Glucosinolate hydrolysis products in kohlrabi (Brassica oleracea var. gongylodes) leaf midvein

The central vein of the third-youngest leaf of mature kohlrabi was dissected out, freeze-dried and ground. The material was incubated in water so that the tissue's own myrosinase and specifier proteins acted on its glucosinolates. The volatile breakdown products were analysed by GC-MS.

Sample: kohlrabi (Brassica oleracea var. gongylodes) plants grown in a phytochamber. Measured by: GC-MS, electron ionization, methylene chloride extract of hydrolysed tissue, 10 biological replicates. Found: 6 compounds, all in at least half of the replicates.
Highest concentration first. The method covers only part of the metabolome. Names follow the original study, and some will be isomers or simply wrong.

{"compound": "5-(Methylsulfinyl)pentanenitrile", "found_in": "10/10"}
{"compound": "Sulforaphane", "found_in": "10/10"}
{"compound": "4-(Methylsulfinyl)butanenitrile", "found_in": "10/10"}
{"compound": "Iberin", "found_in": "10/10"}
{"compound": "1-Methoxyindole-3-acetonitrile", "found_in": "5/10"}
{"compound": "Indole-3-acetonitrile", "found_in": "5/10"}

Products of glucoraphanin lead the list: 5-(methylsulfinyl)pentanenitrile ranks above sulforaphane. Products of glucoiberin follow, with 4-(methylsulfinyl)butanenitrile and iberin.